# Drosophila melanogaster CG10664 Cytochrome c oxidase subunit 4, isoform A

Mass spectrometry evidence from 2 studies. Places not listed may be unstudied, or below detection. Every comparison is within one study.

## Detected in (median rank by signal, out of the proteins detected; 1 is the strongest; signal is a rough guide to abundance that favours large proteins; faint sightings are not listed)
- whole body — rank 140 of 3100 (1 study)
- female reproductive tract — rank 110 of 1700 (1 study)
- male accessory gland — rank 240 of 1500 (1 study)